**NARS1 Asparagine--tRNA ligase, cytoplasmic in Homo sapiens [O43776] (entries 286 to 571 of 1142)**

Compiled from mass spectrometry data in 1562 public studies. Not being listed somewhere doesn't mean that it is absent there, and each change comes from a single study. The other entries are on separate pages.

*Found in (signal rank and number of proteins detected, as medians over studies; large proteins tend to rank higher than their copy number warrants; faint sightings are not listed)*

- nasal epithelium ALI culture [rank 460 of 4300 (1 study)]
- NCI-H1975 cells [rank 520 of 5500 (2 studies, 470 to 570)]
- hTERT-BJ-5ta fibroblasts [rank 340 of 2300 (1 study)]
- MKN cells [rank 340 of 2200 (1 study)]
- gingival fibroblasts (Homo sapiens with Human alphaherpesvirus 1) [rank 510 of 5200 (1 study)]
- premotor cortex [rank 430 of 3700 (1 study)]
- U1 cells (Homo sapiens with Human immunodeficiency virus 1) [rank 570 of 6400 (1 study)]
- HK-2 cells (Homo sapiens with Severe acute respiratory syndrome coronavirus 2) [rank 470 of 4300 (1 study)]
- nasal epithelium ALI culture (Homo sapiens with Severe acute respiratory syndrome coronavirus 2) [rank 470 of 4300 (1 study)]
- NIH:OVCAR-3 cells [rank 500 of 4900 (1 study)]
- mesangial cells [rank 590 of 6800 (1 study)]
- Mast97 cells [rank 670 of 8700 (1 study)]
- LPS141 cells [rank 580 of 6600 (1 study)]
- foreskin fibroblasts [rank 390 of 3000 (3 studies, 380 to 520)]
- mature monocyte-derived dendritic cells [rank 440 of 3800 (1 study)]
- ARPE-19 cells [rank 580 of 6600 (2 studies, 470 to 700)]
- bronchial epithelial cells [rank 490 of 4600 (2 studies, 320 to 660)]
- skin fibroblasts [rank 450 of 3900 (10 studies, middle half 310 to 640)]
- Flp-In 293 cells [rank 630 of 7700 (1 study)]
- Patu-T cells [rank 380 of 2800 (1 study)]
- iPSC-derived microglia [rank 500 of 4800 (4 studies, 360 to 550)]
- PEER cells [rank 420 of 3400 (1 study)]
- MM.1S cells [rank 550 of 5600 (8 studies, middle half 480 to 720)]
- bone marrow plasma cells [rank 460 of 3900 (1 study)]
- kidney organoids [rank 450 of 3800 (2 studies, 380 to 530)]
- H9 embryonic stem cells [rank 500 of 4600 (1 study)]
- MOLM-13 cells [rank 510 of 4800 (4 studies, 490 to 540)]
- iPSC-derived cardiomyocytes [rank 500 of 4600 (8 studies, middle half 440 to 710)]
- fibroblasts [rank 560 of 5700 (6 studies, 370 to 1300)]
- blood outgrowth endothelial cells [rank 670 of 8300 (1 study)]
- H460 cells [rank 510 of 4800 (2 studies, 270 to 750)]
- ACH-3P cells [rank 380 of 2600 (1 study)]
- Huh1 cells [rank 560 of 5900 (2 studies, 510 to 620)]
- AC16 cells [rank 590 of 6500 (2 studies, 590 to 600)]
- U-87 MG cells [rank 530 of 5200 (4 studies, 380 to 700)]
- iPSC-derived neuronal cells [rank 650 of 7600 (1 study)]
- 3D bone model [rank 430 of 3300 (1 study)]
- OCI-AML3 cells [rank 490 of 4300 (3 studies, 280 to 760)]
- NBL-S cells [rank 460 of 3900 (1 study)]
- THP-1 macrophages [rank 420 of 3200 (11 studies, middle half 360 to 600)]
- dermal microvascular endothelial cells [rank 610 of 6700 (2 studies, 460 to 760)]
- iPSC-derived dopaminergic neurons [rank 700 of 8800 (1 study)]
- Panc-1 cells [rank 560 of 5600 (8 studies, middle half 440 to 670)]
- HEK293 cells [rank 540 of 5300 (54 studies, middle half 440 to 720)]
- pluripotent stem cells [rank 560 of 5600 (1 study)]
- Tig120 fibroblasts [rank 440 of 3500 (1 study)]
- DU145 cells [rank 590 of 6200 (2 studies, 560 to 620)]
- pancreatic neuroendocrine neoplasm [rank 630 of 7000 (1 study)]
- intermediate monocytes [rank 480 of 4100 (1 study)]
- LX-2 cells [rank 640 of 7300 (2 studies, 620 to 670)]
- neuroepithelial stem cells [rank 430 of 3200 (1 study)]
- H292 cells [rank 310 of 1700 (1 study)]
- C3A cells [rank 440 of 3400 (1 study)]
- liver microtissues [rank 270 of 1300 (1 study)]
- macrophages [rank 460 of 3600 (2 studies, 310 to 600)]
- glioblastoma [rank 430 of 3200 (7 studies, 220 to 1100)]
- gastric cancer cell lines [rank 660 of 7500 (1 study)]
- ovarian tumor [rank 650 of 7300 (3 studies, 490 to 1100)]
- Hep3B2.1-7 cells [rank 620 of 6600 (1 study)]
- SW1463 cells [rank 710 of 8600 (1 study)]
- H4 neuroglioma cells [rank 450 of 3500 (1 study)]
- HUVEC [rank 600 of 6000 (7 studies, 220 to 770)]
- osteosarcoma cells [rank 640 of 7100 (1 study)]
- KARPAS-45 cells [rank 450 of 3400 (1 study)]
- SK-N-BE(2)-C cells [rank 530 of 4700 (1 study)]
- OVCAR-3 cells [rank 660 of 7300 (3 studies, 460 to 860)]
- T24 cells [rank 510 of 4400 (4 studies, 340 to 610)]
- monocyte-derived mature dendritic cells (Homo sapiens with Human alphaherpesvirus 1) [rank 490 of 3900 (1 study)]
- epidermis of skin equivalent [rank 470 of 3700 (1 study)]
- HPB-ALL cells [rank 440 of 3200 (1 study)]
- Huh7 cells [rank 660 of 7000 (12 studies, middle half 510 to 910)]
- A431/CCKBR cells [rank 470 of 3500 (1 study)]
- dermal lymphatic endothelial cells [rank 540 of 4600 (1 study)]
- THP-1 cells [rank 520 of 4400 (20 studies, middle half 330 to 630)]
- UT-7 cells [rank 600 of 5900 (1 study)]
- iPSC-derived myoblasts [rank 600 of 5700 (1 study)]
- T47D cells [rank 520 of 4300 (8 studies, middle half 430 to 740)]
- SK-OV-3 cells [rank 520 of 4400 (4 studies, 210 to 640)]
- induced neurons [rank 610 of 5900 (5 studies, 500 to 640)]
- colon goblet cells [rank 660 of 6800 (1 study)]
- coronary artery smooth muscle cells [rank 480 of 3600 (2 studies, 400 to 560)]
- glioblastoma tumor [rank 450 of 3100 (1 study)]
- NB4 cells [rank 560 of 4900 (2 studies, 380 to 740)]
- pancreatic ductal adenocarcinoma cells [rank 300 of 1400 (1 study)]
- monocyte-derived mature dendritic cells [rank 500 of 3900 (1 study)]
- EOL-1 cells [rank 620 of 5900 (1 study)]
- MOLT-16 cells [rank 470 of 3400 (1 study)]
- SUIT-2.028 cells [rank 340 of 1700 (1 study)]
- NB1 cells [rank 740 of 8300 (2 studies, 590 to 880)]
- brain organoids (Homo sapiens with Oropouche virus) [rank 580 of 5200 (1 study)]
- LM3 cells [rank 590 of 5300 (1 study)]
- HFE cells [rank 330 of 1700 (1 study)]
- prostate cancer cells [rank 550 of 4500 (4 studies, 300 to 1400)]
- prostate tumor xenograft [rank 320 of 1500 (1 study)]
- mobilized peripheral blood CD34+ cells [rank 740 of 8300 (1 study)]
- SU-DIPGXIII cells [rank 420 of 2600 (1 study)]
- fibroblasts (Homo sapiens with Murine respirovirus) [rank 700 of 7300 (1 study)]
- lentoid bodies [rank 770 of 8700 (1 study)]
- endothelial colony forming cells [rank 750 of 8300 (1 study)]
- ChiPS4 cells [rank 510 of 3900 (1 study)]
- Caco-2 cells (Homo sapiens with Severe acute respiratory syndrome coronavirus 2) [rank 580 of 5100 (4 studies, 520 to 660)]
- dermal fibroblasts [rank 600 of 5300 (10 studies, middle half 430 to 700)]
- aortic endothelial cells [rank 650 of 6100 (2 studies, 580 to 710)]
- PANC-1 and stellate cell co-culture [rank 390 of 2200 (1 study)]
- bronchial epithelial cells (Homo sapiens with Severe acute respiratory syndrome-related coronavirus) [rank 610 of 5400 (1 study)]
- SUP-T1 cells [rank 430 of 2700 (2 studies, 420 to 450)]
- AMO-1 cells [rank 520 of 3900 (2 studies, 450 to 590)]
- MOLT-4 cells [rank 620 of 5600 (2 studies, 520 to 720)]
- SET-2 cells [rank 640 of 5900 (1 study)]
- LOUCY cells [rank 500 of 3600 (1 study)]
- perirhinal cortex [rank 590 of 4900 (1 study)]
- THP-1 cells (Homo sapiens with Mycobacterium marinum) [rank 460 of 3100 (1 study)]
- H226 cells [rank 470 of 3100 (1 study)]
- PL-21 cells [rank 640 of 5700 (1 study)]
- pancreas [rank 500 of 3600 (6 studies, 340 to 990)]
- C-33 A cells [rank 310 of 1400 (1 study)]
- aortic smooth muscle cells [rank 610 of 5300 (1 study)]
- Huh7 cells (Homo sapiens with SARS coronavirus) [rank 680 of 6500 (1 study)]
- P12-ICHIKAWA cells [rank 490 of 3300 (1 study)]
- T-REx-293 cells [rank 710 of 7100 (2 studies, 460 to 960)]
- OECM-1 cells [rank 700 of 6700 (1 study)]
- OMM2.3 cells [rank 490 of 3300 (1 study)]
- embryoid bodies [rank 720 of 7200 (1 study)]
- brainstem organoids [rank 470 of 3000 (1 study)]
- PeTa cells [rank 520 of 3700 (1 study)]
- peripheral blood leukocytes [rank 540 of 4100 (1 study)]
- HCC827 cells [rank 570 of 4500 (2 studies, 380 to 760)]
- pancreatic duct-like organoids [rank 560 of 4200 (1 study)]
- HMEC-1 cells [rank 490 of 3300 (1 study)]
- olfactory mucosa [rank 490 of 3300 (1 study)]
- U251 cells [rank 630 of 5400 (3 studies, 560 to 850)]
- monocyte-derived mature dendritic cells (Homo sapiens with Human alphaherpesvirus 2) [rank 530 of 3900 (1 study)]
- cartilage chondrocytes [rank 480 of 3100 (1 study)]
- RD cells [rank 760 of 7700 (2 studies, 720 to 790)]
- cardiac fibroblasts [rank 490 of 3200 (2 studies, 400 to 570)]
- HPDE cells [rank 430 of 2500 (1 study)]
- iPSC-derived macrophages [rank 580 of 4500 (4 studies, 490 to 650)]
- colon organoids [rank 500 of 3300 (3 studies, 380 to 600)]
- jejunal mucosa [rank 690 of 6400 (1 study)]
- HaCaT cells (Homo sapiens with Human alphaherpesvirus 1) [rank 660 of 5800 (1 study)]
- leukemic stem/progenitor cells [rank 770 of 7800 (1 study)]
- stem cell-derived islets [rank 600 of 4700 (1 study)]
- Caco-2 cells [rank 590 of 4500 (7 studies, 310 to 960)]
- tumor [rank 690 of 6200 (1 study)]
- cardiac microtissue [rank 500 of 3300 (1 study)]
- A-498 cells [rank 640 of 5300 (2 studies, 500 to 790)]
- U2OS cells [rank 620 of 5000 (19 studies, middle half 380 to 640)]
- MCF7 and T47D cells [rank 760 of 7400 (1 study)]
- kidney tubules [rank 620 of 5000 (1 study)]
- NT2 cells [rank 690 of 6100 (2 studies, 590 to 790)]
- myoblasts [rank 460 of 2700 (2 studies, 410 to 510)]
- breast tumor [rank 540 of 3700 (8 studies, middle half 500 to 590)]
- mature monocyte-derived dendritic cells (Homo sapiens with human herpesvirus 2) [rank 550 of 3800 (1 study)]
- lymphoblastoid cells [rank 540 of 3600 (2 studies, 470 to 600)]
- lung adenocarcinoma cells [rank 670 of 5600 (3 studies, 490 to 750)]
- bone marrow stromal stem cells [rank 550 of 3700 (1 study)]
- HT-29 cells [rank 760 of 7100 (6 studies, 390 to 900)]
- HaCaT cells [rank 430 of 2300 (10 studies, middle half 340 to 620)]
- patient-derived glioblastoma cells [rank 580 of 4100 (1 study)]
- skin tumor [rank 730 of 6500 (1 study)]
- pancreatic β-like cell spheroids [rank 440 of 2400 (1 study)]
- monocyte-derived macrophages [rank 570 of 3900 (10 studies, middle half 420 to 870)]
- HD-MB03 cells [rank 600 of 4300 (2 studies, 550 to 660)]
- KBM-7 cells [rank 800 of 7500 (1 study)]
- metastatic pancreatic ductal adenocarcinoma tumor [rank 770 of 7000 (1 study)]
- umbilical vein endothelial cells [rank 590 of 4100 (6 studies, 560 to 890)]
- SGBS preadipocytes [rank 470 of 2600 (1 study)]
- RCC4 cells [rank 730 of 6300 (1 study)]
- mature monocyte-derived dendritic cells (Homo sapiens with human herpesvirus 1) [rank 560 of 3800 (1 study)]
- ALL-SIL cells [rank 530 of 3300 (1 study)]
- NCI-H1568 cells [rank 780 of 7200 (1 study)]
- HEK293T cells [rank 660 of 5100 (48 studies, middle half 520 to 780)]
- stratum corneum [rank 550 of 3500 (1 study)]
- iPSC-derived cardiac cells [rank 770 of 6800 (1 study)]
- Burkitt lymphoma tumor [rank 650 of 4900 (1 study)]
- Caki-2 cells [rank 530 of 3300 (1 study)]
- circulating osteoprogenitor cells [rank 500 of 2900 (1 study)]
- RPE1 cells [rank 510 of 3000 (6 studies, 270 to 1100)]
- H1792 cells [rank 500 of 2900 (1 study)]
- MUTZ-3 cells [rank 610 of 4200 (1 study)]
- dental pulp stem cells [rank 620 of 4400 (1 study)]
- bronchial epithelial cells (Homo sapiens with Severe acute respiratory syndrome coronavirus 2) [rank 690 of 5400 (1 study)]
- intestinal epithelial cell monolayers [rank 700 of 5500 (1 study)]
- transplanted colon organoids [rank 650 of 4700 (1 study)]
- trophectoderm stem cells [rank 520 of 3000 (1 study)]
- HGEK-16 gingival keratinocytes (Homo sapiens with Aggregatibacter aphrophilus) [rank 550 of 3300 (1 study)]
- myoblasts (Homo sapiens with Zika virus) [rank 550 of 3300 (1 study)]
- NCI-H1650 cells [rank 550 of 3300 (1 study)]
- olfactory bulb [rank 530 of 3000 (2 studies, 480 to 580)]
- brainstem [rank 610 of 4000 (1 study)]
- ovarian carcinoma [rank 640 of 4400 (1 study)]
- OE19 cells [rank 550 of 3200 (1 study)]
- HSB-2 cells [rank 560 of 3300 (1 study)]
- LNCaP AI cells [rank 790 of 6700 (1 study)]
- pluripotent stem cell-derived neurons [rank 620 of 4100 (1 study)]
- jejunal enterocytes [rank 760 of 6200 (1 study)]
- BPH1 cells [rank 380 of 1600 (1 study)]
- NCI-H838 cells [rank 540 of 3100 (1 study)]
- adipocytes [rank 590 of 3700 (2 studies, 590 to 600)]
- MCF-7 cells [rank 630 of 4200 (36 studies, middle half 490 to 820)]
- low-grade serous ovarian carcinoma cell lines [rank 720 of 5500 (1 study)]
- ileum [rank 580 of 3500 (1 study)]
- Huh7 cells (Homo sapiens with Severe acute respiratory syndrome coronavirus 2) [rank 750 of 5900 (2 studies, 420 to 1100)]
- head and neck squamous cell carcinoma tumor [rank 940 of 9200 (1 study)]
- tear fluid [rank 510 of 2700 (6 studies, 320 to 1400)]
- colorectal adenoma [rank 710 of 5200 (2 studies, 690 to 730)]
- MD55A3 cells [rank 860 of 7700 (1 study)]
- cytotrophoblast progenitor cells [rank 530 of 2900 (1 study)]
- AML blasts [rank 750 of 5800 (2 studies, 580 to 920)]
- HPAF-II cells [rank 520 of 2700 (3 studies, 500 to 590)]
- 293T cells [rank 730 of 5400 (2 studies, 490 to 970)]
- pancreatic cancer cell lines [rank 590 of 3500 (1 study)]
- KGN cells [rank 640 of 4100 (3 studies, 490 to 720)]
- kidney cortex [rank 560 of 3100 (3 studies, 310 to 750)]
- tumor interstitial fluid [rank 370 of 1400 (2 studies, 270 to 470)]
- low-density neutrophils [rank 570 of 3200 (1 study)]
- OCI-Ly1 cells [rank 890 of 7900 (1 study)]
- peripheral blood mononuclear cells [rank 770 of 5900 (5 studies, 580 to 1200)]
- BxPC-3 cells [rank 580 of 3300 (3 studies, 540 to 580)]
- NCI-H23 cells [rank 750 of 5400 (2 studies, 620 to 880)]
- NLF cells [rank 610 of 3600 (1 study)]
- skeletal muscle myotubes [rank 600 of 3400 (2 studies, 470 to 730)]
- cardiac organoids [rank 740 of 5200 (2 studies, 580 to 910)]
- CaOV3 cells [rank 730 of 5000 (1 study)]
- valve interstitial cells [rank 890 of 7600 (1 study)]
- OVCAR-8 cells [rank 800 of 6000 (3 studies, 780 to 870)]
- pancreatic cancer cells [rank 810 of 6300 (3 studies, 450 to 1300)]
- diffuse intrinsic pontine glioma cells [rank 520 of 2600 (1 study)]
- C1R cells [rank 490 of 2200 (1 study)]
- SK-N-SH cells (Homo sapiens with West Nile virus) [rank 580 of 3200 (1 study)]
- HFF-1 cells [rank 710 of 4700 (4 studies, 560 to 810)]
- ES-2 cells [rank 720 of 4800 (1 study)]
- proximal tubular epithelial cells [rank 820 of 6400 (1 study)]
- skin [rank 610 of 3400 (11 studies, middle half 560 to 660)]
- bone marrow mesenchymal stem cells [rank 660 of 4000 (3 studies, 350 to 990)]
- MCF10A cells [rank 610 of 3400 (11 studies, middle half 470 to 650)]
- CD34+ hematopoietic stem/progenitor cells [rank 870 of 7000 (1 study)]
- granulosa cells [rank 660 of 4000 (4 studies, 590 to 1100)]
- LGG275 astrocytoma cells [rank 760 of 5300 (1 study)]
- naive T cells [rank 770 of 5400 (1 study)]
- iPSC-derived midbrain dopaminergic neurons [rank 860 of 6800 (2 studies, 750 to 970)]
- CD8+ CAR-T cells [rank 840 of 6400 (1 study)]
- SK-N-BE(2) cells [rank 850 of 6600 (2 studies, 720 to 980)]
- brain [rank 720 of 4700 (5 studies, 400 to 1600)]
- 293T cells (Homo sapiens with Severe acute respiratory syndrome coronavirus 2) [rank 920 of 7600 (1 study)]
- HFF-1 cells (Homo sapiens with Human betaherpesvirus 5) [rank 750 of 5100 (1 study)]
- liver spheroids [rank 820 of 5900 (1 study)]
- SCaBER cells [rank 780 of 5400 (1 study)]
- MDA-MB-231 cells [rank 680 of 4200 (39 studies, middle half 460 to 910)]
- OMM2.5 cells [rank 620 of 3400 (1 study)]
- memory T cells [rank 790 of 5500 (1 study)]
- colon mucosa [rank 650 of 3700 (4 studies, 400 to 870)]
- epidermis [rank 480 of 2100 (4 studies, 400 to 700)]
- oral squamous cell carcinoma [rank 720 of 4600 (1 study)]
- monocytes [rank 580 of 2900 (4 studies, 400 to 730)]
- HEL cells [rank 800 of 5500 (1 study)]
- PL45 cells [rank 540 of 2500 (1 study)]
- induced hepatocytes [rank 830 of 5900 (1 study)]
- HepaRG cells [rank 510 of 2200 (3 studies, 360 to 580)]
- BT-20 cells [rank 850 of 6000 (2 studies, 500 to 1200)]
- kidney [rank 600 of 3100 (8 studies, middle half 470 to 750)]
- upper respiratory tract swabs (Homo sapiens with Severe acute respiratory syndrome coronavirus 2) [rank 380 of 1200 (1 study)]
- mammary xenograft tumor (Homo sapiens with Mus musculus) [rank 990 of 8100 (1 study)]
- adipose-derived stem cells [rank 610 of 3100 (1 study)]
- mammary epithelial and breast cancer cell lines [rank 720 of 4300 (1 study)]
- temporal cortex [rank 770 of 4800 (2 studies, 460 to 1100)]
- monocyte-derived dendritic cells [rank 510 of 2100 (1 study)]
- BE(2)-C cells [rank 820 of 5400 (2 studies, 710 to 920)]
- liver metastasis [rank 930 of 7000 (1 study)]
- blastocyst [rank 840 of 5800 (1 study)]
- HGEK-16 gingival keratinocytes (Homo sapiens with Aggregatibacter actinomycetemcomitans) [rank 640 of 3300 (1 study)]
- LN-18 cells [rank 530 of 2300 (1 study)]
- SK-N-SH cells (Homo sapiens with Japanese encephalitis virus) [rank 630 of 3200 (1 study)]
- ERα-CALUX cells [rank 770 of 4700 (1 study)]
- PEO1 cells [rank 890 of 6300 (1 study)]
- testicular peritubular cells [rank 570 of 2600 (2 studies, 370 to 770)]
- Hs 766T cells [rank 550 of 2400 (2 studies, 510 to 590)]
- neuroblastoma cells [rank 590 of 2700 (2 studies, 230 to 950)]
- HGEK-16 gingival keratinocytes [rank 630 of 3100 (1 study)]
- SW480 cells [rank 910 of 6500 (9 studies, middle half 900 to 1300)]
- A549 cells (Homo sapiens with Human adenovirus C serotype 5) [rank 850 of 5600 (1 study)]
- T-ALL cells [rank 790 of 4800 (2 studies, 510 to 1100)]
- acute myeloid leukemia cells [rank 750 of 4300 (1 study)]
- WI-38 cells [rank 580 of 2500 (1 study)]
- Caki-1 cells [rank 540 of 2200 (3 studies, 490 to 860)]
- hippocampus [rank 750 of 4100 (4 studies, 430 to 1500)]